Title: Cops5 COP9 signalosome complex subunit 5 in Mus musculus (entries 1 to 188 of 376)

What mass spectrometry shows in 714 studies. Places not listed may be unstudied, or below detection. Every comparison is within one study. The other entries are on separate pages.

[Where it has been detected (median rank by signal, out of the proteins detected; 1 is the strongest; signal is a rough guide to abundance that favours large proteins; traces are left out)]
- oocytes and preimplantation embryos; rank 150 of 2600 (1 study)
- germinal vesicle oocytes; rank 400 of 3800 (2 studies, 340 to 450)
- MII oocytes; rank 400 of 3800 (4 studies, 260 to 720)
- 2-cell embryo; rank 290 of 1800 (2 studies, 250 to 320)
- 1-cell embryo; rank 310 of 2000 (2 studies, 300 to 330)
- 8-cell embryo; rank 330 of 1900 (4 studies, 300 to 730)
- metaphase II oocytes; rank 320 of 1600 (1 study)
- 4-cell embryo; rank 330 of 1700 (4 studies, 280 to 740)
- oocytes; rank 370 of 2000 (8 studies, middle half 350 to 410)
- late 2-cell embryo; rank 600 of 5200 (2 studies, 440 to 770)
- late 1-cell embryo; rank 630 of 5200 (2 studies, 460 to 800)
- morula; rank 460 of 2400 (4 studies, 360 to 900)
- midbrain; rank 690 of 5100 (1 study)
- embryo head; rank 840 of 7400 (1 study)
- lung fibroblasts; rank 850 of 7100 (1 study)
- nucleus pulposus; rank 670 of 4300 (1 study)
- somites; rank 940 of 7500 (1 study)
- peripheral nerve; rank 590 of 2900 (1 study)
- lens fiber cells; rank 530 of 2300 (1 study)
- mammary xenograft tumor (Homo sapiens with Mus musculus); rank 1000 of 8100 (1 study)
- rectus femoris muscle; rank 590 of 2700 (1 study)
- anterior presomitic mesoderm; rank 1000 of 7500 (1 study)
- thalamus; rank 1100 of 8800 (1 study)
- full-grown oocytes; rank 670 of 3200 (2 studies, 380 to 960)
- round spermatids; rank 970 of 6100 (2 studies, 850 to 1100)
- pancreatic epithelial cells; rank 910 of 5400 (1 study)
- posterior presomitic mesoderm; rank 1100 of 7400 (1 study)
- Pfa1 cells; rank 800 of 4100 (1 study)
- blood progenitor cells; rank 1200 of 8300 (1 study)
- primary neurons; rank 1200 of 9200 (1 study)
- head; rank 990 of 5800 (1 study)
- neural retina; rank 1000 of 6200 (2 studies, 930 to 1100)
- pericytes; rank 940 of 5000 (1 study)
- subcutaneous adipose tissue; rank 1100 of 6200 (2 studies, 570 to 1600)
- B16 cells; rank 1000 of 5600 (1 study)
- cultured microglia; rank 1100 of 7000 (1 study)
- ML-1 cells; rank 1100 of 7000 (1 study)
- frontal cortex; rank 890 of 4200 (3 studies, 620 to 2400)
- cardiac outflow tract; rank 1100 of 6200 (1 study)
- blastocyst; rank 770 of 3100 (4 studies, 700 to 1600)
- spinal cord neural stem cells; rank 1000 of 5400 (1 study)
- glomeruli; rank 1400 of 9700 (1 study)
- embryo; rank 1000 of 5400 (2 studies, 950 to 1100)
- cortical astrocytes; rank 1200 of 6500 (1 study)
- BV-2 cells; rank 1100 of 6000 (5 studies, 960 to 1500)
- pancreatic cancer organoids; rank 1100 of 5100 (1 study)
- pluripotent stem cells; rank 1300 of 7000 (1 study)
- activated splenocytes; rank 1100 of 5000 (1 study)
- spermatocytes; rank 1300 of 7000 (1 study)
- retinal progenitor cells; rank 1000 of 4700 (1 study)
- prefrontal cortex; rank 1100 of 5600 (4 studies, 930 to 1800)
- skin fibroblasts; rank 1100 of 5400 (1 study)
- visceral adipose tissue; rank 1200 of 6300 (2 studies, 750 to 1700)
- lens; rank 840 of 3100 (2 studies, 740 to 950)
- diaphragm; rank 1200 of 6100 (1 study)
- sciatic nerve; rank 1100 of 5500 (6 studies, 620 to 1900)
- NIH-3T3 cells; rank 1000 of 4600 (8 studies, middle half 770 to 1600)
- LM3 cells; rank 1200 of 5800 (1 study)
- N9 microglia; rank 1200 of 6300 (1 study)
- testis; rank 1100 of 5200 (9 studies, middle half 960 to 1300)
- NSC-34 cells; rank 1200 of 6300 (1 study)
- cortical cultures (Mus musculus with Human alphaherpesvirus 1); rank 1000 of 4100 (1 study)
- Purkinje cells; rank 820 of 2600 (1 study)
- ventral tegmental area; rank 910 of 3200 (1 study)
- CLU177 cells; rank 1000 of 4100 (1 study)
- cone photoreceptors; rank 540 of 1100 (1 study)
- ovary; rank 1300 of 6900 (2 studies, 1200 to 1400)
- dentate gyrus granule cell layer; rank 990 of 3700 (1 study)
- immortalized macrophages; rank 1100 of 4900 (1 study)
- macrophages; rank 1200 of 5500 (2 studies, 500 to 1900)
- extensor digitorum longus muscle; rank 950 of 3400 (2 studies, 900 to 1000)
- LLC cells; rank 1200 of 5500 (1 study)
- embryonic stem cells; rank 1200 of 4900 (26 studies, middle half 960 to 1500)
- cortical cultures; rank 1100 of 4200 (1 study)
- B16-F10 cells; rank 1400 of 7400 (1 study)
- Th2 cells; rank 1400 of 7200 (2 studies)
- soleus muscle; rank 1100 of 4500 (6 studies, 680 to 1400)
- neocortex; rank 1200 of 5100 (1 study)
- neuroblastoma tumor; rank 1500 of 8200 (2 studies, 1100 to 2000)
- cerebral cortex; rank 1100 of 4500 (15 studies, middle half 1000 to 1400)
- spermatogonia; rank 1300 of 5900 (2 studies, 1200 to 1400)
- C2C12 cells; rank 1300 of 6100 (2 studies, 1200 to 1400)
- lung adenocarcinoma cells; rank 1300 of 5500 (1 study)
- cortico-hippocampal neurons; rank 1100 of 3800 (1 study)
- cultured hippocampal neurons; rank 1100 of 4400 (1 study)
- muscle satellite cells; rank 890 of 2700 (1 study)
- kidney glomerulus; rank 1600 of 8800 (1 study)
- cortex; rank 1100 of 4200 (3 studies, 990 to 1700)
- brainstem; rank 1200 of 5000 (2 studies, 1100 to 1300)
- retina; rank 1100 of 3800 (12 studies, middle half 870 to 1200)
- embryonic fibroblasts; rank 1300 of 5500 (23 studies, middle half 1100 to 1500)
- iKras PDAC cells; rank 1200 of 5100 (1 study)
- cancer-associated fibroblasts; rank 1300 of 5500 (1 study)
- hippocampal CA pyramidal cell layer; rank 1100 of 3800 (1 study)
- calvarial osteoblasts; rank 1200 of 4800 (1 study)
- gonadal adipose tissue; rank 1400 of 6400 (1 study)
- bEnd.3 cells; rank 1300 of 5300 (2 studies, 940 to 1600)
- olfactory bulb; rank 1100 of 3600 (3 studies, 780 to 1800)
- skeletal muscle; rank 1000 of 3500 (14 studies, middle half 970 to 1500)
- skeletal muscle fibers; rank 760 of 1800 (1 study)
- MPC3 cells; rank 900 of 2500 (1 study)
- corpus callosum; rank 1300 of 5100 (2 studies, 1200 to 1300)
- NCU10K cells; rank 1100 of 3600 (1 study)
- striatum; rank 1300 of 5400 (8 studies, middle half 860 to 1600)
- embryonic cerebral cortex; rank 1400 of 6200 (2 studies, 390 to 2400)
- cortical neurons; rank 1300 of 5200 (8 studies, middle half 1200 to 1500)
- reticulocytes; rank 800 of 2000 (1 study)
- neural stem cells; rank 1100 of 4000 (3 studies, 1000 to 1200)
- thymus; rank 1600 of 7800 (3 studies, 930 to 1800)
- muscle-tendon junction; rank 1100 of 3400 (1 study)
- dorsal root ganglion; rank 1600 of 7900 (3 studies, 1300 to 2400)
- activated B cells; rank 1600 of 7800 (2 studies)
- Ba/F3 cells; rank 1300 of 4900 (3 studies)
- small cell lung cancer cells; rank 1400 of 5700 (1 study)
- gastruloids; rank 1300 of 5000 (1 study)
- AML12 cells; rank 1200 of 4100 (3 studies, 1100 to 1600)
- natural killer cells; rank 1200 of 4600 (2 studies, 1200 to 1300)
- CD4+ T cells; rank 1500 of 6600 (8 studies, middle half 1400 to 1700)
- podocytes; rank 1400 of 5500 (2 studies, 980 to 1800)
- neural progenitor cells; rank 1300 of 4600 (2 studies, 760 to 1800)
- microglia; rank 1400 of 6000 (9 studies, middle half 1200 to 1600)
- tendon; rank 1100 of 3600 (1 study)
- spinal cord stem cell cultures; rank 1300 of 4900 (1 study)
- large intestine; rank 1600 of 7300 (1 study)
- hypothalamus; rank 1200 of 3900 (9 studies, middle half 1000 to 1400)
- hippocampal neurons; rank 1600 of 7300 (2 studies, 1500 to 1800)
- liver sinusoidal endothelial cells; rank 1600 of 6500 (1 study)
- hippocampus; rank 1200 of 4200 (45 studies, middle half 1000 to 1500)
- inhibitory forebrain neurons; rank 1200 of 3800 (1 study)
- MEF cells; rank 1400 of 5100 (1 study)
- thoracic aorta; rank 1700 of 7900 (1 study)
- RAW264.7 cells (Mus musculus with Streptococcus suis); rank 1000 of 2800 (1 study)
- pancreatic cancer cells; rank 1600 of 7100 (1 study)
- peritoneal macrophages; rank 1600 of 6800 (1 study)
- cortical neurons (Mus musculus with West Nile virus); rank 1400 of 4800 (1 study)
- gastrocnemius muscle; rank 1100 of 3400 (5 studies, 870 to 1400)
- Neuro-2a cells; rank 1400 of 5200 (4 studies, 1100 to 1900)
- brain; rank 1400 of 5000 (43 studies, middle half 1200 to 1600)
- CD8+ T cells; rank 1600 of 6500 (15 studies, middle half 1300 to 2100)
- bone marrow pro/pre-B cells; rank 1300 of 4200 (1 study)
- BMA3.1A7 cells; rank 1500 of 5500 (1 study)
- astrocytes; rank 1600 of 6800 (2 studies, 1400 to 1800)
- MutuDC cells; rank 1600 of 6400 (1 study)
- IMG microglial cells; rank 1800 of 7700 (2 studies, 1600 to 1900)
- cytotoxic T cells; rank 1600 of 6600 (5 studies, 1500 to 2100)
- muscle; rank 1200 of 3500 (2 studies, 1100 to 1300)
- preCFU-E bone marrow progenitors; rank 1300 of 4400 (1 study)
- lung tumor; rank 1400 of 5000 (2 studies)
- adipose tissue; rank 1600 of 6500 (1 study)
- tenocytes; rank 1600 of 6200 (1 study)
- forebrain excitatory neurons; rank 1400 of 4700 (1 study)
- heart left ventricle; rank 1400 of 4600 (4 studies, 1200 to 1800)
- pancreatic islets; rank 1700 of 7200 (4 studies, 1700 to 1800)
- hippocampal graft (Homo sapiens with Mus musculus); rank 1800 of 7600 (1 study)
- CGR8 cells; rank 1600 of 6000 (1 study)
- epididymal white adipose tissue; rank 1500 of 5500 (4 studies, 800 to 2200)
- Hoxb8 progenitor cells; rank 1400 of 4800 (1 study)
- peritoneal mast cells; rank 1400 of 4700 (1 study)
- MIN6 cells; rank 1600 of 5600 (2 studies, 1100 to 2000)
- spleen T cells; rank 1200 of 3300 (1 study)
- cortical thymic epithelial cells; rank 1100 of 2900 (1 study)
- gonadal white adipocytes; rank 1800 of 7600 (1 study)
- spinal cord; rank 1200 of 3300 (5 studies, 940 to 2000)
- kidney tubules; rank 1600 of 6100 (2 studies, 1600 to 1700)
- spleen B cells; rank 1600 of 5900 (2 studies, 1500 to 1800)
- right atrium; rank 1600 of 5500 (2 studies, 1400 to 1800)
- rod photoreceptors; rank 700 of 1100 (1 study)
- left atrium; rank 1600 of 5300 (2 studies, 1400 to 1700)
- mammary tumor cells; rank 1100 of 2800 (2 studies, 730 to 1600)
- tail tendon; rank 1000 of 2300 (1 study)
- Hoxb8-FL cells; rank 1100 of 2600 (1 study)
- preMegE bone marrow progenitors; rank 1400 of 4200 (1 study)
- lung neutrophils; rank 1400 of 4000 (2 studies, 1200 to 1600)
- pancreas; rank 1800 of 7000 (3 studies, 1600 to 1900)
- blood plasma; rank 1100 of 2400 (1 study)
- jejunum; rank 1900 of 7600 (2 studies, 1900 to 2000)
- Hepa 1-6 cells; rank 1800 of 6100 (2 studies, 1400 to 2100)
- kidney medullary cells; rank 1500 of 4200 (1 study)
- bone marrow; rank 1800 of 6200 (3 studies, 1600 to 2600)
- paw skin; rank 1900 of 6900 (2 studies, 1800 to 2000)
- cerebellum; rank 1500 of 4500 (10 studies, middle half 1400 to 1700)
- leukemia stem cells; rank 1800 of 6100 (2 studies, 1500 to 2000)
- lung; rank 1700 of 5700 (18 studies, middle half 1400 to 1900)
- T cells; rank 1800 of 6100 (3 studies, 1200 to 2000)
- lymph node fibroblastic reticular cells; rank 1200 of 2800 (1 study)
- lymph node T cells; rank 1900 of 7000 (1 study)
- mixed forebrain culture; rank 1300 of 3300 (1 study)
- forebrain; rank 2000 of 7600 (1 study)